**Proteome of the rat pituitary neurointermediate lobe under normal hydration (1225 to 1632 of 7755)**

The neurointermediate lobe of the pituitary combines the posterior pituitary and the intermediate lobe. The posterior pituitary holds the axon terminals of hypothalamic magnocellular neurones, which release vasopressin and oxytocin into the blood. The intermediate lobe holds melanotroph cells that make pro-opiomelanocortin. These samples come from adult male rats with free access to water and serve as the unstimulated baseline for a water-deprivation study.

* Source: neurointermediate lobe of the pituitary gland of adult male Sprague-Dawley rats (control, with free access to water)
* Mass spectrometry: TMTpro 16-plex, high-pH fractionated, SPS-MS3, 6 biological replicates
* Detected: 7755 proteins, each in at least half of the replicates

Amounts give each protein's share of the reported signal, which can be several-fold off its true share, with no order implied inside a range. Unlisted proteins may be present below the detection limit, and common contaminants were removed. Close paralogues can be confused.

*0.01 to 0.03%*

| symbol | protein id |
| --- | --- |
| A2m | P06238 |
| Abcb7 | Q704E8 |
| Abcc1 | Q8CG09 |
| Ablim1 | Q3KR72 |
| Acadl | P15650 |
| Acads | Q6IMX3 |
| Acot7 | F8WG67 |
| Acsl3 | Q63151 |
| Actr2 | Q5M7U6 |
| Adam23 | D3ZT36 |
| Adar | P55266 |
| Ago1 | D4AC38 |
| Ahsa1 | B0BN63 |
| Aimp1 | Q4G079 |
| Ak2 | A0A0G2JSG6 |
| Akt2 | P47197 |
| Aldh1b1 | G3V7I5 |
| Aldh3a1 | P11883 |
| Anapc1 | F1M801 |
| Ano6 | A0A0G2K1M7 |
| Ap2s1 | P62744 |
| Apc | P70478 |
| Aplp2 | M0RDX2 |
| Apool | Q5U1W6 |
| App | P08592 |
| Appl1 | D3ZWA8 |
| Arfgap3 | Q4KLN7 |
| Arfip1 | A0A0G2JYA2 |
| Arhgef1 | A0A0G2JU01 |
| Arhgef17 | A0A0G2JXT9 |
| Arl3 | P37996 |
| Armc6 | B2RYL4 |
| Asap1 | Q1AAU6 |
| Asns | P49088 |
| Asrgl1 | Q8VI04 |
| Ate1 | A0A0G2JX45 |
| Atp13a1 | G3V7I3 |
| Atp2b2 | P11506 |
| Atp5pf | P21571 |
| Atp6v1d | Q6P503 |
| Bag5 | Q5QJC9 |
| Bbs9 | F1M285 |
| Bclaf1 | B1WC16 |
| Birc6 | A0A0G2JZ53 |
| Blmh | A1A5L1 |
| Blvra | P46844 |
| Blvrb | B5DF65 |
| Bmerb1 | Q5FVJ5 |
| Brsk2 | D3ZML2 |
| Cadm1 | A0A5H1ZRU4 |
| Cand2 | D4AAI5 |
| Cap2 | P52481 |
| Caprin1 | A0A0G2K8H0 |
| Capza1 | B2GUZ5 |
| Cbx5 | B2RYU7 |
| Ccdc22 | P86182 |
| Cdh13 | Q8R490 |
| Cend1 | B7X6I3 |
| Chdh | Q6UPE0 |
| Chl1 | M0RC17 |
| Chordc1 | D4A4T9 |
| Clpx | Q5U2U0 |
| Clybl | Q5I0K3 |
| Cmas | Q5M963 |
| Cmbl | Q7TP52 |
| Cmtr1 | Q5U2Z5 |
| Cnnm3 | D4ACK7 |
| Col12a1 | A0A0G2KAJ7 |
| Col18a1 | F1LR02 |
| Comt | P22734 |
| Copg2 | A0A0H2UHV9 |
| Coro1a | Q91ZN1 |
| Cox5a | P11240 |
| Cplx2 | P84087 |
| Crot | Q6GMN6 |
| Csad | B3VPA7 |
| Csk | P32577 |
| Csnk1a1 | A0JPL2 |
| Csnk2a1 | P19139 |
| Cst3 | P14841 |
| Ctnnb1 | Q9WU82 |
| Cxadrl1 | G3V9K3 |
| Cyb5r3 | P20070 |
| Cyfip2 | A0A0G2JT63 |
| Cygb | A0A1K0GY57 |
| Dap3 | Q5U2T0 |
| Dbi | P11030 |
| Dchs1 | D4ACX8 |
| Dctn4 | Q498N3 |
| Ddost | Q641Y0 |
| Ddx17 | A0A096MIX2 |
| Ddx58 | D4ADT5 |
| Ddx6 | D3ZD73 |
| Dek | Q6AXS3 |
| Dhtkd1 | Q4KLP0 |
| Dmd | P11530 |
| Dnaja1 | P63036 |
| Dnajb1 | B0K030 |
| Dnajc10 | Q498R3 |
| Dnajc5 | P60905 |
| Dock11 | A0A0G2JV16 |
| Dpp6 | P46101 |
| Dync1i1 | A0A173DW29 |
| Echs1 | P14604 |
| Efhd2 | Q4FZY0 |
| Eftud1 | D3ZXJ5 |
| Ehbp1 | F1LVX2 |
| Eif3j | A0JPM9 |
| Eif4a2 | Q5RKI1 |
| Eif4a3 | Q3B8Q2 |
| Eif4b | Q5RKG9 |
| Eif5a | Q3T1J1 |
| Elmo1 | G8CYZ7 |
| Elp2 | Q496Z0 |
| Enpp5 | P84039 |
| Epn1 | A0A140TAC3 |
| Erc2 | Q8K3M6 |
| Ero1a | Q8R4A1 |
| Erp29 | P52555 |
| Erp44 | Q5VLR5 |
| Evl | O08719 |
| Exoc1 | A0A0G2K2V5 |
| Exoc3 | Q62825 |
| Exoc6b | A0A0G2JYR1 |
| Exoc8 | O54924 |
| F2 | G3V843 |
| Fermt3 | B2GVB9 |
| Fgg | P02680 |
| Fnbp1l | Q2HWF0 |
| Fsd1 | B1H2A2 |
| Gba | B2RYC9 |
| Gclc | P19468 |
| Gfap | P47819 |
| Gfm1 | Q07803 |
| Git1 | Q9Z272 |
| Gmds | Q3MHS7 |
| Gna11 | Q9JID2 |
| Gnai2 | Q45QN0 |
| Golga2 | A0A0G2K977 |
| Gps1 | A0A0G2JT06 |
| Gpx1 | P04041 |
| Gpx3 | A0A0G2K531 |
| Grn | G3V8V1 |
| Gsk3b | P18266 |
| Gsr | F1LRE1 |
| Gss | P46413 |
| Gstz1 | P57113 |
| Gys1 | A2RRU1 |
| Hba-a2 | B1H216 |
| Hbs1l | A0A0G2K2P6 |
| Heatr5b | F1LST0 |
| Herc4 | Q5PQN1 |
| Hibadh | P29266 |
| Hsd17b10 | O70351 |
| Hsd17b12 | Q6P7R8 |
| Hsdl2 | Q4V8F9 |
| Idh3g | P41565 |
| Ift140 | F1LY69 |
| Ift81 | D4A562 |
| Igh-1a | P20761 |
| Ik | Q66HG8 |
| Impa1 | F1M978 |
| Itgav | F1LZX9 |
| Itpa | D3ZW55 |
| Kcnma1 | Q62976 |
| Kif3a | F1LQZ3 |
| Kif3b | D3ZI07 |
| Lamp1 | A0A6F8P9J1 |
| Lgi1 | Q8K4Y5 |
| Limch1 | F1M392 |
| Lims1 | C0KUC6 |
| Lmod1 | A0A0G2K0D3 |
| LOC100360342 | D4A0U9 |
| LOC100362324 | D3ZHW0 |
| LOC100362366 | D3ZFA8 |
| LOC100909505 | Q32KJ5 |
| LOC100909664 | D3ZET9 |
| LOC100910779 | G3V886 |
| LOC100911483 | D3ZE15 |
| LOC102553386 | A0A0G2KB55 |
| LOC108348118 | A0A0G2JUW8 |
| LOC497795 | G3V7J1 |
| LOC681989 | A0A0G2K5Y1 |
| LOC687711 | M0R907 |
| Lrrc47 | F1LT49 |
| Lrrc8d | A0A0H2UHA3 |
| Lsamp | Q5M960 |
| Macroh2a1 | Q02874 |
| Maged2 | Q3B7U1 |
| Mapk9 | P49186 |
| Mapre3 | Q5XIT1 |
| Mccc1 | F1LP30 |
| Metap2 | Q5BKA1 |
| Mfge8 | Q1PBJ1 |
| Mogs | O88941 |
| Mon2 | D3ZCG3 |
| Mov10 | D3ZUC2 |
| Mrc2 | F1LMA7 |
| Mrps27 | D4A3E8 |
| Msi1 | Q8K3P4 |
| Mtmr6 | A0A0G2JXT6 |
| Myef2 | D4AEI5 |
| Myl12b | P18666 |
| Myo1e | Q63356 |
| Nagk | P81799 |
| Napa | P54921 |
| Naxe | B0BNM1 |
| Nck1 | B2RZ33 |
| Ncor2 | A0A0G2JU91 |
| Ndrg1 | Q6JE36 |
| Ndrg2 | A0A0G2JSV0 |
| Ndufa7 | A9UMV9 |
| Ndufab1 | D3ZF13 |
| Ndufv3 | G3V644 |
| Nefh | F1LRZ7 |
| Nfs1 | Q3MHT2 |
| Niban1 | Q9ESN0 |
| Niban2 | B4F7E8 |
| Nlrx1 | Q5FVQ8 |
| Nme1 | Q05982 |
| Nop56 | Q4KLK7 |
| Nptn | P97546 |
| Nptxr | O35764 |
| Nt5dc2 | Q6Q0N3 |
| Nudcd1 | B5DFD1 |
| Nup153 | G3V662 |
| Nup214 | D4ACK1 |
| Nup54 | P70582 |
| Nup98 | P49793 |
| Nutf2 | P61972 |
| Nwd2 | A0A0G2JZT1 |
| Odz4 | F1LZ38 |
| Ogdhl | D3ZQD3 |
| Olfm3 | P63057 |
| Osbpl8 | A0A0G2JXN8 |
| Oxct1 | B2GV06 |
| Oxsr1 | D3ZUC9 |
| Pafah2 | P83006 |
| Parp12 | D4A3V3 |
| Parp3 | Q5U2U3 |
| Parp9 | A1A5Q1 |
| Pcm1 | A0A0G2K0X1 |
| Pcna | P04961 |
| Pdap1 | Q62785 |
| Phkb | A0A0G2K9C8 |
| Picalm | Q66WT9 |
| Pik3c3 | O88763 |
| Pip4p1 | Q5PPM8 |
| Pitrm1 | D3ZUF9 |
| Pkn3 | B0BMV1 |
| Plcg1 | G3V845 |
| Plin2 | Q5U2U5 |
| Plod1 | D3ZQ74 |
| Plvap | A0A0G2JZ75 |
| Plxnb1 | D3ZDX5 |
| Pnmal2 | D3ZQN3 |
| Pnn | D3ZAY8 |
| Pnpt1 | G3V6G7 |
| Polr2b | G3V8Y5 |
| Ppa2 | D4A830 |
| Ppfia2 | F1M8A4 |
| Ppib | P24368 |
| Ppm1a | A0A0H2UHE5 |
| Ppp1r21 | F1LYZ8 |
| Ppp1r9b | O35274 |
| Ppp2r2a | P36876 |
| Ppp3r1 | A0A0H2UHV6 |
| Prdx3 | G3V7I0 |
| Prex1 | D3ZS72 |
| Prkar1b | P81377 |
| Prkce | Q6DUV1 |
| Prkdc | D3ZTN0 |
| Prmt1 | Q63009 |
| Prpf31 | D3ZI68 |
| Prpf6 | A1A5S1 |
| Prrc2a | Q6MG48 |
| Prune1 | Q6AYG3 |
| Psma4 | P21670 |
| Psma5 | Q6P9V6 |
| Psmd5 | G3V8G2 |
| Psmd8 | F1LMQ3 |
| Ptges2 | D4AE56 |
| Ptgr1 | P97584 |
| Ptpn6 | P81718 |
| Ptprf | G3V8P4 |
| Purb | A0A0G2JUX5 |
| Pygl | P09811 |
| Rab14 | P61107 |
| Rab1A | Q6NYB7 |
| Rab21 | Q6AXT5 |
| Rab3b | Q63941 |
| Rab5c | B0BNK1 |
| Rab8b | P70550 |
| Rabggta | Q08602 |
| Rad23b | Q4KMA2 |
| Rai14 | Q5U312 |
| Ralgapb | A0A0G2K0K8 |
| Ranbp3 | M0R5Q3 |
| Rangap1 | F1MAA5 |
| Rbm12 | Q6XLI7 |
| Rbm39 | Q5BJP4 |
| Rbp1 | P02696 |
| Reck | A0A0G2JZ40 |
| RGD1308297 | D3ZRG7 |
| RGD1309995 | D4A7I6 |
| RGD1310507 | A0A0G2K896 |
| RGD1561672 | D3ZQR6 |
| RGD1563084 | A0A0G2K9M5 |
| RGD1564606 | F1LT35 |
| RGD1565238 | A0A0G2K7M1 |
| RGD1565486 | D3Z8R4 |
| Rhog | Q32PX6 |
| Rnf14 | Q3ZAU6 |
| Rpl10a | P62907 |
| Rpl28 | Q642E2 |
| Rps6 | P62755 |
| Rps7 | B5DEL9 |
| Rps9 | P29314 |
| Rragc | Q0D2L6 |
| Rsu1 | D4A8F2 |
| Rtn1 | Q64548 |
| Rufy3 | A0A0G2K6A9 |
| Samm50 | Q6AXV4 |
| Scamp1 | P56603 |
| Sccpdh | Q6AY30 |
| Scgn | F1LN07 |
| Scrn1 | Q6AY84 |
| Sdhb | P21913 |
| Sec22b | Q4KM74 |
| Sec63 | A0A0G2JUJ9 |
| Sept3 | F1LMH0 |
| Septin4 | A0A096MJN4 |
| Sgta | O70593 |
| Sh3gl1 | O35964 |
| Sh3gl3 | O35180 |
| Sil1 | Q6P6S4 |
| Sin3a | A0A0G2K3H5 |
| Slc1a3 | A0A0G2KAS7 |
| Slc25a11 | G3V6H5 |
| Slc25a24 | B1WC67 |
| Slc25a5 | Q09073 |
| Slc4a2 | P23347 |
| Slit2 | F1MA79 |
| Sltm | A0A0G2K904 |
| Smu1 | Q99M63 |
| Snap25 | P60881 |
| Sntb2 | D3ZMX6 |
| Snx1 | Q99N27 |
| Snx27 | G3V8U4 |
| Son | F1MAQ7 |
| Sos1 | D4A3T0 |
| Spcs2 | D3ZD11 |
| Spg7 | Q7TT47 |
| Spon1 | Q3B7D6 |
| Spryd7 | Q5M7T2 |
| Sqrdl | B0BMT9 |
| Srp68 | B2RYI2 |
| Srrm2 | A0A0G2K2M9 |
| Srsf1 | D4A9L2 |
| Stag2 | D3ZXT2 |
| Stim1 | A0A0G2K5C8 |
| Sympk | F1LSH0 |
| Syt7 | Q62747 |
| Tagln | A0A0G2JWK7 |
| Tagln2 | Q5XFX0 |
| Taok1 | O88664 |
| Tbc1d10b | D3ZSY8 |
| Tbc1d9b | F1LRL4 |
| Tbce | A0A0G2K191 |
| Tdrkh | G3V8T7 |
| Tes | Q2LAP6 |
| Tfam | Q91ZW1 |
| Th | P04177 |
| Thbs1 | Q71SA3 |
| Thoc2 | F1M0V4 |
| Thsd7a | F1MA97 |
| Tmed2 | Q63524 |
| Tmod3 | Q6AXW2 |
| Tmpo | Q62733 |
| Tmtc4 | F1MAQ6 |
| Tomm34 | Q3KRD5 |
| Tor1aip1 | Q5PQX1 |
| Trappc9 | E9PU02 |
| Trip11 | D4ABD7 |
| Trnt1 | Q4VBH2 |
| Trove2 | D3ZRN5 |
| Tsc1 | Q9Z136 |
| Tsg101 | Q6IRE4 |
| Tuba4a | Q5XIF6 |
| Uaca | A0A0G2JT68 |
| Uba3 | Q99MI7 |
| Ube2m | D3ZNQ6 |
| Uchl5 | A0A0G2K2A5 |
| Usp32 | A0A0G2K952 |
| Usp8 | D3ZN39 |
| Vamp2 | Q9WUW2 |
| Vapb | Q9Z269 |
| Vdac2 | P81155 |
| Vps11 | B5DF01 |
| Vps36 | B1H248 |
| Vps39 | E9PT04 |
| Wdr44 | A0A0G2K7S6 |
| Wdr47 | G3V9M3 |
| Wnk1 | A0A0G2K3A0 |
| Xrn2 | D4A914 |
| Zfp638 | D4A0U3 |
| Zfr | A0A0H2UHJ5 |
| Zw10 | Q4V8C2 |